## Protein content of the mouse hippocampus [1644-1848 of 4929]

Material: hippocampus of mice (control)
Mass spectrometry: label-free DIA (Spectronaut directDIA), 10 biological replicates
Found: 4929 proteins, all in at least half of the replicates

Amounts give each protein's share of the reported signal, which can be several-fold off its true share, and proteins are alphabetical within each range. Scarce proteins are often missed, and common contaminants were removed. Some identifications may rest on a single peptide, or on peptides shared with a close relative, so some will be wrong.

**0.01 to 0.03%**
gene	protein
Abhd11	sn-1-specific diacylglycerol lipase ABHD11
Abhd12	Lysophosphatidylserine lipase ABHD12
Abi2	Abl interactor 2
Acaa1a	3-ketoacyl-CoA thiolase A, peroxisomal
Acadvl	Very long-chain specific acyl-CoA dehydrogenase, mitochondrial
Actl6a	Actin-like protein 6A
Adgrl1	Adhesion G protein-coupled receptor L1
Adrm1	Proteasomal ubiquitin receptor ADRM1
Ahcyl2	Putative adenosylhomocysteinase 3
Alg2	Alpha-1,3/1,6-mannosyltransferase ALG2
Alyref	THO complex subunit 4
Ampd2	AMP deaminase 2
Api5	Apoptosis inhibitor 5
Apmap	Adipocyte plasma membrane-associated protein
Apod	Apolipoprotein D
Arhgap44	Rho GTPase-activating protein 44
Arhgef9	Rho guanine nucleotide exchange factor 9
Asl	Argininosuccinate lyase
Atad3a	ATPase family AAA domain-containing protein 3A
Atp2b4	Plasma membrane calcium-transporting ATPase 4
Atp6ap1	V-type proton ATPase subunit S1
Bles03	UPF0696 protein C11orf68 homolog
Blvrb	Flavin reductase (NADPH)
Bub3	Mitotic checkpoint protein BUB3
Camkk1	Calcium/calmodulin-dependent protein kinase kinase 1
Ccdc124	Coiled-coil domain-containing protein 124
Ccs	Copper chaperone for superoxide dismutase
Cdc42se2	CDC42 small effector protein 2
Chchd4	Mitochondrial intermembrane space import and assembly protein 40
Chmp2b	Charged multivesicular body protein 2b
Chmp6	Charged multivesicular body protein 6
Clint1	Clathrin interactor 1
Cnksr2	Connector enhancer of kinase suppressor of ras 2
Cntfr	Ciliary neurotrophic factor receptor subunit alpha
Cntn2	Contactin-2
Cntnap2	Contactin-associated protein-like 2
Cope	Coatomer subunit epsilon
Cops5	COP9 signalosome complex subunit 5
Cops6	COP9 signalosome complex subunit 6
Cops7a	COP9 signalosome complex subunit 7a
Coq6	Ubiquinone biosynthesis monooxygenase COQ6, mitochondrial
Coro2a	Coronin-2A
Cpsf7	Cleavage and polyadenylation specificity factor subunit 7
Csnk1a1	Casein kinase I isoform alpha
Csnk2a2	Casein kinase II subunit alpha'
Cspg5	Chondroitin sulfate proteoglycan 5
Ctnnd2	Catenin delta-2
Cul3	Cullin-3
Cul5	Cullin-5
Cux1	Homeobox protein cut-like 1
Cyb5r1	NADH-cytochrome b5 reductase 1
Cyp46a1	Cholesterol 24-hydroxylase
Cyria	CYFIP-related Rac1 interactor A
Cyth2	Cytohesin-2
Dbt	Lipoamide acyltransferase component of branched-chain alpha-keto acid dehydrogenase complex, mitochondrial
Dclk2	Serine/threonine-protein kinase DCLK2
Ddx19a	ATP-dependent RNA helicase DDX19A
Dek	Protein DEK
Des	Desmin
Diras1	GTP-binding protein Di-Ras1
Dlgap1	Disks large-associated protein 1
Dmwd	Dystrophia myotonica WD repeat-containing protein
Dnaja4	DnaJ homolog subfamily A member 4
Dnajc19	Mitochondrial import inner membrane translocase subunit TIM14
Drap1	Dr1-associated corepressor
Dync1i2	Cytoplasmic dynein 1 intermediate chain 2
Eif3d	Eukaryotic translation initiation factor 3 subunit D
Eif3e	Eukaryotic translation initiation factor 3 subunit E
Eif3f	Eukaryotic translation initiation factor 3 subunit F
Eif4a1	Eukaryotic initiation factor 4A-I
Eif4g1	Eukaryotic translation initiation factor 4 gamma 1
Elavl3	ELAV-like protein 3
Elmod1	ELMO domain-containing protein 1
Emb	Embigin
Epha7	Ephrin type-A receptor 7
Eri3	ERI1 exoribonuclease 3
Faah	Fatty-acid amide hydrolase 1
Fbxo7	F-box only protein 7
Fcer1g	High affinity immunoglobulin epsilon receptor subunit gamma
Fech	Ferrochelatase, mitochondrial
Fntb	Protein farnesyltransferase subunit beta
Fxyd6	FXYD domain-containing ion transport regulator 6
Gabrb1	Gamma-aminobutyric acid receptor subunit beta-1
Gabrb2	Gamma-aminobutyric acid receptor subunit beta-2
Gdpd1	Lysophospholipase D GDPD1
Gfer	FAD-linked sulfhydryl oxidase ALR
Gmpr	GMP reductase 1
Gna13	Guanine nucleotide-binding protein subunit alpha-13
Gpx1	Glutathione peroxidase 1
Grin2b	Glutamate receptor ionotropic, NMDA 2B
Gripap1	GRIP1-associated protein 1
Grm3	Metabotropic glutamate receptor 3
Gstm7	Glutathione S-transferase Mu 7
Gstz1	Maleylacetoacetate isomerase
Gyg1	Glycogenin-1
Hccs	Holocytochrome c-type synthase
Hdhd3	Haloacid dehalogenase-like hydrolase domain-containing protein 3
Hibch	3-hydroxyisobutyryl-CoA hydrolase, mitochondrial
Hnrnpf	Heterogeneous nuclear ribonucleoprotein F
Hsd17b8	(3R)-3-hydroxyacyl-CoA dehydrogenase
Ilf3	Interleukin enhancer-binding factor 3
Itsn1	Intersectin-1
Kbtbd11	Kelch repeat and BTB domain-containing protein 11
Kcnq2	Potassium voltage-gated channel subfamily KQT member 2
Lrpap1	Alpha-2-macroglobulin receptor-associated protein
Lrpprc	Leucine-rich PPR motif-containing protein, mitochondrial
Lsm3	U6 snRNA-associated Sm-like protein LSm3
Lyrm7	Complex III assembly factor LYRM7
Madd	MAP kinase-activating death domain protein
Mapk8	Mitogen-activated protein kinase 8
Mesd	LRP chaperone MESD
Micu1	Calcium uptake protein 1, mitochondrial
Mink1	Misshapen-like kinase 1
Mmut	Methylmalonyl-CoA mutase, mitochondrial
Mrpl18	Large ribosomal subunit protein uL18m
Mrps16	Small ribosomal subunit protein bS16m
Mtmr1	Phosphatidylinositol-3-phosphate phosphatase MTMR1
Mtmr12	Myotubularin-related protein 12
Mtnd1	NADH-ubiquinone oxidoreductase chain 1
Mydgf	Myeloid-derived growth factor
Ndufaf4	NADH dehydrogenase [ubiquinone] 1 alpha subcomplex assembly factor 4
Ndufs7	NADH dehydrogenase [ubiquinone] iron-sulfur protein 7, mitochondrial
Nudcd3	NudC domain-containing protein 3
Nudt5	ADP-sugar pyrophosphatase
Ociad1	OCIA domain-containing protein 1
Otud6b	Deubiquitinase OTUD6B
Oxa1l	Mitochondrial inner membrane protein OXA1L
Oxsr1	Serine/threonine-protein kinase OSR1
Pcbp3	Poly(rC)-binding protein 3
Pclo	Protein piccolo
Pde6d	Retinal rod rhodopsin-sensitive cGMP 3',5'-cyclic phosphodiesterase subunit delta
Pip4k2b	Phosphatidylinositol 5-phosphate 4-kinase type-2 beta
Plch2	1-phosphatidylinositol 4,5-bisphosphate phosphodiesterase eta-2
Plxna4	Plexin-A4
Pmpca	Mitochondrial-processing peptidase subunit alpha
Pnpo	Pyridoxine-5'-phosphate oxidase
Por	NADPH--cytochrome P450 reductase
Ppp2r5c	Serine/threonine-protein phosphatase 2A 56 kDa regulatory subunit gamma isoform
Prpf19	Pre-mRNA-processing factor 19
Psip1	PC4 and SFRS1-interacting protein
Psmd2	26S proteasome non-ATPase regulatory subunit 2
Psmd6	26S proteasome non-ATPase regulatory subunit 6
Ptbp2	Polypyrimidine tract-binding protein 2
Ptprd	Receptor-type tyrosine-protein phosphatase delta
Pycr2	Pyrroline-5-carboxylate reductase 2
Raly	RNA-binding protein Raly
Rap1a	Ras-related protein Rap-1A
Rap2c	Ras-related protein Rap-2c
Rars1	Arginine--tRNA ligase, cytoplasmic
Rbbp4	Histone-binding protein RBBP4
Reep1	Receptor expression-enhancing protein 1
Rhot1	Mitochondrial Rho GTPase 1
Rimoc1	RAB7A-interacting MON1-CCZ1 complex subunit 1
Rpl36a	Large ribosomal subunit protein eL42
Rpn2	Dolichyl-diphosphooligosaccharide--protein glycosyltransferase subunit 2
Safb	Scaffold attachment factor B1
Scg2	Secretogranin-2
Sdhaf4	Succinate dehydrogenase assembly factor 4, mitochondrial
Sec13	Protein SEC13 homolog
Sec22b	Vesicle-trafficking protein SEC22b
Sec61b	Protein transport protein Sec61 subunit beta
Septin4	Septin-4
Sfpq	Splicing factor, proline- and glutamine-rich
Sh2d5	SH2 domain-containing protein 5
Shank2	SH3 and multiple ankyrin repeat domains protein 2
Shank3	SH3 and multiple ankyrin repeat domains protein 3
Shroom2	Protein Shroom2
Slc25a23	Mitochondrial adenyl nucleotide antiporter SLC25A23
Slc44a1	Choline transporter-like protein 1
Slc6a7	Sodium-dependent proline transporter
Snta1	Alpha-1-syntrophin
Sntb2	Beta-2-syntrophin
Snx6	Sorting nexin-6
Sort1	Sortilin
Stard10	START domain-containing protein 10
Stk25	Serine/threonine-protein kinase 25
Strn	Striatin
Stub1	E3 ubiquitin-protein ligase CHIP
Stx6	Syntaxin-6
Sub1	Activated RNA polymerase II transcriptional coactivator p15
Syt3	Synaptotagmin-3
Syt5	Synaptotagmin-5
Thop1	Thimet oligopeptidase
Tln2	Talin-2
Tm9sf3	Transmembrane 9 superfamily member 3
Tmed10	Transmembrane emp24 domain-containing protein 10
Tmem256	Transmembrane protein 256
Tmx1	Thioredoxin-related transmembrane protein 1
Tmx3	Protein disulfide-isomerase TMX3
Tpd52l2	Tumor protein D54
Trap1	Heat shock protein 75 kDa, mitochondrial
Trp53i11	Tumor protein p53-inducible protein 11
Tsfm	Elongation factor Ts, mitochondrial
Tsnax	Translin-associated protein X
Twf2	Twinfilin-2
Ube2o	(E3-independent) E2 ubiquitin-conjugating enzyme UBE2O
Ubl3	Ubiquitin-like protein 3
Ubl4a	Ubiquitin-like protein 4A
Vps35	Vacuolar protein sorting-associated protein 35
Vps45	Vacuolar protein sorting-associated protein 45
Vti1b	Vesicle transport through interaction with t-SNAREs homolog 1B
Wdr13	WD repeat-containing protein 13
Wipf2	WAS/WASL-interacting protein family member 2
Xpnpep1	Xaa-Pro aminopeptidase 1
Yif1b	Protein YIF1B